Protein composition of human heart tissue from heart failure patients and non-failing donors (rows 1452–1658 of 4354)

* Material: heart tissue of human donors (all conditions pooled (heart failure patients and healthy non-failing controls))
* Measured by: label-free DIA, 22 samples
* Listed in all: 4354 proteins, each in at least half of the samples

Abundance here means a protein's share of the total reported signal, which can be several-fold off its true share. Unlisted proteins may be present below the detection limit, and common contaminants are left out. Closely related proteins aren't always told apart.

Gene name	Protein	Abundance (ppm)	Detected in
SNRPD2	Small nuclear ribonucleoprotein Sm D2	34	22/22
FKBP9	Peptidyl-prolyl cis-trans isomerase FKBP9	34	22/22
GRSF1	G-rich sequence factor 1	34	22/22
SNX2	Sorting nexin-2	34	22/22
DYNC1I2	Cytoplasmic dynein 1 intermediate chain 2	33	22/22
HNRNPUL2	Heterogeneous nuclear ribonucleoprotein U-like protein 2	33	22/22
HPRT1	Hypoxanthine-guanine phosphoribosyltransferase	33	22/22
PDCD6	Programmed cell death protein 6	33	22/22
LSS	Lanosterol synthase	33	22/22
MSRA	Mitochondrial peptide methionine sulfoxide reductase	33	22/22
TMX4	Thioredoxin-related transmembrane protein 4	33	22/22
TRMT10C	tRNA methyltransferase 10 homolog C	33	22/22
NDUFAF4	NADH dehydrogenase [ubiquinone] 1 alpha subcomplex assembly factor 4	33	22/22
PSMB2	Proteasome subunit beta type-2	33	22/22
GPD1	Glycerol-3-phosphate dehydrogenase [NAD(+)], cytoplasmic	33	22/22
CRIP1	Cysteine-rich protein 1	33	22/22
EIF3I	Eukaryotic translation initiation factor 3 subunit I	33	22/22
KLHL31	Kelch-like protein 31	33	22/22
ISCU	Iron-sulfur cluster assembly enzyme ISCU	33	22/22
NEDD8	Ubiquitin-like protein NEDD8	33	22/22
UBL5	Ubiquitin-like protein 5	33	22/22
PRDX4	Peroxiredoxin-4	33	22/22
PRMT1	Protein arginine N-methyltransferase 1	32	22/22
HNRNPR	Heterogeneous nuclear ribonucleoprotein R	32	22/22
SEPTIN11	Septin-11	32	22/22
EWSR1	RNA-binding protein EWS	32	22/22
COA1	Cytochrome c oxidase assembly factor 1 homolog	32	22/22
PLG	Plasminogen	32	22/22
MYL7	Myosin regulatory light chain 2, atrial isoform	32	22/22
MMP14	Matrix metalloproteinase-14	32	21/22
CD163	Scavenger receptor cysteine-rich type 1 protein M130	32	22/22
SUMO2	Small ubiquitin-related modifier 2	32	22/22
ANKRD1	Ankyrin repeat domain-containing protein 1	32	22/22
MRPL23	Large ribosomal subunit protein uL23m	32	22/22
CD81	CD81 antigen	32	22/22
SFXN4	Sideroflexin-4	32	22/22
C11orf54	Ester hydrolase C11orf54	32	22/22
SEC31A	Protein transport protein Sec31A	32	22/22
PPP1R7	Protein phosphatase 1 regulatory subunit 7	32	22/22
DNAJA4	DnaJ homolog subfamily A member 4	32	22/22
MRPL17	Large ribosomal subunit protein bL17m	32	22/22
WFS1	Wolframin	32	22/22
NUDC	Nuclear migration protein nudC	32	22/22
PLAA	Phospholipase A-2-activating protein	32	22/22
PDE3A	cGMP-inhibited 3',5'-cyclic phosphodiesterase 3A	32	22/22
GPS1	COP9 signalosome complex subunit 1	31	22/22
RBM24	RNA-binding protein 24	31	22/22
PSMD12	26S proteasome non-ATPase regulatory subunit 12	31	22/22
DCTN1	Dynactin subunit 1	31	22/22
LYNX1	Ly-6/neurotoxin-like protein 1	31	22/22
ANP32A	Acidic leucine-rich nuclear phosphoprotein 32 family member A	31	22/22
TMSB4X	Thymosin beta-4	31	22/22
LMAN2	Vesicular integral-membrane protein VIP36	31	22/22
RPL37A	Large ribosomal subunit protein eL43	31	22/22
GFER	FAD-linked sulfhydryl oxidase ALR	31	22/22
UBE2I	SUMO-conjugating enzyme UBC9	31	22/22
MRPS2	Small ribosomal subunit protein uS2m	31	22/22
RO60	RNA-binding protein RO60	31	22/22
NUDT16	U8 snoRNA-decapping enzyme	31	22/22
ATP4A	Potassium-transporting ATPase alpha chain 1	31	22/22
ALDH1A1	Aldehyde dehydrogenase 1A1	31	22/22
ABCE1	ATP-binding cassette sub-family E member 1	31	22/22
KCTD12	BTB/POZ domain-containing protein KCTD12	31	22/22
SPCS2	Signal peptidase complex subunit 2	31	22/22
GABARAPL2	Gamma-aminobutyric acid receptor-associated protein-like 2	31	22/22
SQOR	Sulfide:quinone oxidoreductase, mitochondrial	31	22/22
PPP2R5A	Serine/threonine-protein phosphatase 2A 56 kDa regulatory subunit alpha isoform	31	22/22
SDCBP	Syntenin-1	31	22/22
LRP1	Prolow-density lipoprotein receptor-related protein 1	31	22/22
RHOG	Rho-related GTP-binding protein RhoG	31	22/22
EIF4A1	Eukaryotic initiation factor 4A-I	31	22/22
NAGK	N-acetyl-D-glucosamine kinase	31	22/22
EBP	3-beta-hydroxysteroid-Delta(8),Delta(7)-isomerase	31	22/22
MRPS31	Small ribosomal subunit protein mS31	30	22/22
LAMP2	Lysosome-associated membrane glycoprotein 2	30	22/22
M6PR	Cation-dependent mannose-6-phosphate receptor	30	22/22
TFRC	Transferrin receptor protein 1	30	22/22
STX7	Syntaxin-7	30	22/22
RALY	RNA-binding protein Raly	30	22/22
ACOT11	Acyl-coenzyme A thioesterase 11	30	22/22
MRPL41	Large ribosomal subunit protein mL41	30	22/22
GSPT1	Eukaryotic peptide chain release factor GTP-binding subunit ERF3A	30	22/22
TRIM54	Tripartite motif-containing protein 54	30	22/22
MRPL27	Large ribosomal subunit protein bL27m	30	22/22
BPHL	Serine hydrolase BPHL	30	22/22
BST2	Bone marrow stromal antigen 2	30	22/22
TIPRL	TIP41-like protein	30	22/22
HNRNPAB	Heterogeneous nuclear ribonucleoprotein A/B	30	22/22
SSB	Lupus La protein	30	22/22
C4BPA	C4b-binding protein alpha chain	30	22/22
IGHV6-1	Immunoglobulin heavy variable 6-1	30	22/22
MTIF3	Translation initiation factor IF-3, mitochondrial	30	22/22
TPD52L2	Tumor protein D54	30	22/22
COQ10B	Coenzyme Q-binding protein COQ10 homolog B, mitochondrial	30	22/22
ADSL	Adenylosuccinate lyase	30	22/22
RAB5B	Ras-related protein Rab-5B	30	22/22
ANK2	Ankyrin-2	30	22/22
RARS2	Probable arginine--tRNA ligase, mitochondrial	30	22/22
TAF15	TATA-binding protein-associated factor 2N	30	22/22
EIF4G1	Eukaryotic translation initiation factor 4 gamma 1	30	22/22
IGHV4-61/IGHV4-39/IGHV4-59/…	Immunoglobulin heavy variable 4-61	30	22/22
GET3	ATPase GET3	30	22/22
HDLBP	Vigilin	30	22/22
HCCS	Holocytochrome c-type synthase	30	22/22
XPNPEP1	Xaa-Pro aminopeptidase 1	29	22/22
GSK3B	Glycogen synthase kinase-3 beta	29	22/22
PTGR3	Prostaglandin reductase 3	29	22/22
HYOU1	Hypoxia up-regulated protein 1	29	22/22
ABHD11	sn-1-specific diacylglycerol lipase ABHD11	29	22/22
LMCD1	LIM and cysteine-rich domains protein 1	29	22/22
HOMER1	Homer protein homolog 1	29	22/22
SNRPD1	Small nuclear ribonucleoprotein Sm D1	29	22/22
COX7A2L	Cytochrome c oxidase subunit 7A2-like, mitochondrial	29	22/22
PPP1R12A	Protein phosphatase 1 regulatory subunit 12A	29	22/22
C1QC	Complement C1q subcomponent subunit C	29	22/22
PPM1A	Protein phosphatase 1A	29	22/22
TAPBP	Tapasin	29	22/22
GFM2	Ribosome-releasing factor 2, mitochondrial	29	22/22
CAPZA1	F-actin-capping protein subunit alpha-1	29	22/22
HDDC2	5'-deoxynucleotidase HDDC2	29	22/22
C5	Complement C5	29	22/22
MRPS15	Small ribosomal subunit protein uS15m	29	22/22
PTMS	Parathymosin	29	22/22
PRKAG2	5'-AMP-activated protein kinase subunit gamma-2	29	22/22
GNPDA1	Glucosamine-6-phosphate deaminase 1	29	22/22
TMT1A	Thiol S-methyltransferase TMT1A	29	22/22
SPARCL1	SPARC-like protein 1	29	22/22
SACM1L	Phosphatidylinositol-3-phosphatase SAC1	29	22/22
DUT	Deoxyuridine 5'-triphosphate nucleotidohydrolase, mitochondrial	29	22/22
MACROH2A2	Core histone macro-H2A.2	29	22/22
MTIF2	Translation initiation factor IF-2, mitochondrial	29	22/22
HSCB	Iron-sulfur cluster co-chaperone protein HscB	29	22/22
ZMPSTE24	CAAX prenyl protease 1 homolog	29	22/22
EIF2A	Eukaryotic translation initiation factor 2A	28	22/22
DCTN4	Dynactin subunit 4	28	22/22
ISOC2	Isochorismatase domain-containing protein 2	28	22/22
MAPK14	Mitogen-activated protein kinase 14	28	22/22
DCTN3	Dynactin subunit 3	28	22/22
STXBP2	Syntaxin-binding protein 2	28	22/22
PLCL1	Inactive phospholipase C-like protein 1	28	22/22
ILVBL	2-hydroxyacyl-CoA lyase 2	28	22/22
NUDT19	Acyl-coenzyme A diphosphatase NUDT19	28	22/22
LSM6	U6 snRNA-associated Sm-like protein LSm6	28	22/22
UQCC2	Ubiquinol-cytochrome c reductase complex assembly factor 2	28	22/22
RAB6B	Ras-related protein Rab-6B	28	22/22
PDCD10	Programmed cell death protein 10	28	22/22
ABCB8	Mitochondrial potassium channel ATP-binding subunit	28	22/22
PTPRM	Receptor-type tyrosine-protein phosphatase mu	28	22/22
C8G	Complement component C8 gamma chain	28	22/22
HACD1	Very-long-chain (3R)-3-hydroxyacyl-CoA dehydratase 1	28	22/22
HEXB	Beta-hexosaminidase subunit beta	28	22/22
HNRNPUL1	Heterogeneous nuclear ribonucleoprotein U-like protein 1	28	22/22
PHKA2	Phosphorylase b kinase regulatory subunit alpha, liver isoform	28	22/22
OXNAD1	Oxidoreductase NAD-binding domain-containing protein 1	28	22/22
CSDE1	Cold shock domain-containing protein E1	28	22/22
MRPS5	Small ribosomal subunit protein uS5m	28	22/22
SURF4	Surfeit locus protein 4	28	22/22
MSMO1	Methylsterol monooxygenase 1	28	22/22
ATPAF1	ATP synthase mitochondrial F1 complex assembly factor 1	28	22/22
KLC1	Kinesin light chain 1	28	22/22
ARMCX1	Armadillo repeat-containing X-linked protein 1	28	22/22
VWA1	von Willebrand factor A domain-containing protein 1	28	22/22
EMC2	ER membrane protein complex subunit 2	27	22/22
PAFAH1B2	Platelet-activating factor acetylhydrolase IB subunit alpha2	27	22/22
SH3BGRL	Adapter SH3BGRL	27	22/22
TMX2	Thioredoxin-related transmembrane protein 2	27	22/22
RCN1	Reticulocalbin-1	27	22/22
MRPL11	Large ribosomal subunit protein uL11m	27	22/22
DDX5	Probable ATP-dependent RNA helicase DDX5	27	22/22
AARS1	Alanine--tRNA ligase, cytoplasmic	27	22/22
SEPTIN9	Septin-9	27	22/22
BOLA3	BolA-like protein 3	27	22/22
CYFIP1	Cytoplasmic FMR1-interacting protein 1	27	22/22
CARS2	Probable cysteine--tRNA ligase, mitochondrial	27	22/22
COMT	Catechol O-methyltransferase	27	22/22
HLA-DRB1	HLA class II histocompatibility antigen, DRB1 beta chain	27	22/22
EIF2S2	Eukaryotic translation initiation factor 2 subunit 2	27	22/22
TMED2	Transmembrane emp24 domain-containing protein 2	27	22/22
DHRS7	Dehydrogenase/reductase SDR family member 7	27	22/22
RRAGA	Ras-related GTP-binding protein A	27	22/22
SERPINF1	Pigment epithelium-derived factor	27	22/22
TUBB3	Tubulin beta-3 chain	27	22/22
DCAKD	Dephospho-CoA kinase domain-containing protein	27	22/22
AHSG	Alpha-2-HS-glycoprotein	27	22/22
ETFRF1	Electron transfer flavoprotein regulatory factor 1	27	22/22
PRKDC	DNA-dependent protein kinase catalytic subunit	27	22/22
MTRES1	Mitochondrial transcription rescue factor 1	27	22/22
TECRL	Trans-2,3-enoyl-CoA reductase-like	27	22/22
SPTA1	Spectrin alpha chain, erythrocytic 1	27	17/22
MRPL22	Large ribosomal subunit protein uL22m	27	22/22
FUBP1	Far upstream element-binding protein 1	27	22/22
ABAT	4-aminobutyrate aminotransferase, mitochondrial	27	22/22
SLC25A10	Mitochondrial dicarboxylate carrier	27	22/22
C1QB	Complement C1q subcomponent subunit B	27	22/22
VTA1	Vacuolar protein sorting-associated protein VTA1 homolog	27	22/22
FXN	Frataxin, mitochondrial	27	22/22
POR	NADPH--cytochrome P450 reductase	27	22/22
KRAS	GTPase KRas	27	22/22
CUL5	Cullin-5	27	22/22
DDAH1	N(G),N(G)-dimethylarginine dimethylaminohydrolase 1	27	22/22
VPS4A	Vacuolar protein sorting-associated protein 4A	27	22/22
ME3	NADP-dependent malic enzyme, mitochondrial	26	22/22
FDXR	NADPH:adrenodoxin oxidoreductase, mitochondrial	26	22/22
OBSL1	Obscurin-like protein 1	26	22/22
HNRNPH2	Heterogeneous nuclear ribonucleoprotein H2	26	22/22
FUS	RNA-binding protein FUS	26	22/22
SIRT3	NAD-dependent protein deacetylase sirtuin-3, mitochondrial	26	22/22